# Anionic metabolites in Porphyromonas gingivalis cells grown in tryptic soy broth

Porphyromonas gingivalis is an anaerobic oral bacterium that ferments amino acids and releases short branched and straight-chain fatty acids as end products. Washed cells from anaerobic cultures in tryptic soy broth with 0.1% DMSO vehicle were extracted, and anionic metabolites were measured by capillary electrophoresis–mass spectrometry. These cultures serve as untreated controls in a study of curcumin's antibacterial action.

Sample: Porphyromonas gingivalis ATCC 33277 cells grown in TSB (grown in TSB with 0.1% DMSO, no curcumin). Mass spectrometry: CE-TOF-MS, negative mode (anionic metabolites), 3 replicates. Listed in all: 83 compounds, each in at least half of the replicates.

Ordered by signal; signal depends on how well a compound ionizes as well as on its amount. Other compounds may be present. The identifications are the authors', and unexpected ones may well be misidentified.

NAD+; Isobutyryl-CoA; Isovaleric acid or 2-Methylbutyric acid or Valeric acid; Lauric acid; Butyric acid or Isobutyric acid; NADP+; FAD; ADP; Thiamine pyrophosphate; Pyroglutamic acid; Myristic acid; AMP; ADP-ribose; Glucose 6-phosphate; 3-Phenylpropionic acid; UMP; N-Acetylglucosamine 6-phosphate; GTP; Sedoheptulose 7-phosphate; ATP; UDP; Phosphoenolpyruvic acid; UTP; Succinic acid; ppGpp; GDP; Formiminoglutamic acid; Hydroxyphenylacetic acid or Anisic acid or Mandelic acid; UDP-glucuronic acid; dTTP.
3-Phosphoglyceric acid; Glyceric acid; Lactic acid; Propionic acid: seen in 2 of 3; FMN; Caproic acid; Nonanoic acid; CTP; dTMP; Propionyl-CoA; Fructose 6-phosphate; 2-Phosphoglyceric acid; CMP; Acetyl-CoA; dTDP; Capric acid; N-Acetylglucosamine 1-phosphate; GMP; Heptanoic acid; CDP; Undecanoic acid; 5-Oxohexanoic acid; Tridecylic acid; Malic acid; 3-Hydroxyisovaleric acid; Ribulose 5-phosphate; Erythrose 4-phosphate; Caprylic acid; Phosphoserine; Crotonic acid: seen in 2 of 3.
dATP; Glucose 1-phosphate; Glycerol 3-phosphate; dADP; Myristoleic acid; IMP; GDP-fucose or ADP-glucose; Coenzyme A; dAMP; Thiamine triphosphate; dGTP; N-Acetylmuramic acid; Gluconic acid; Xanthosine; dGDP; Fructose 1,6-bisphosphate; Quinolinic acid; myo-Inositol 2-phosphate: seen in 2 of 3; Glucosamine 6-phosphate: seen in 2 of 3; Ribose 5-phosphate: seen in 2 of 3; Trehalose 6-phosphate; dTDP-glucose: seen in 2 of 3; dCMP.

NAD+ dominates the list, and nucleotides, coenzymes such as FAD, thiamine pyrophosphate and acyl-CoAs are prominent. Short-chain acids such as isovaleric/2-methylbutyric and butyric acid rank high, consistent with fermentation of branched-chain and other amino acids. The stringent-response alarmone ppGpp is also detected.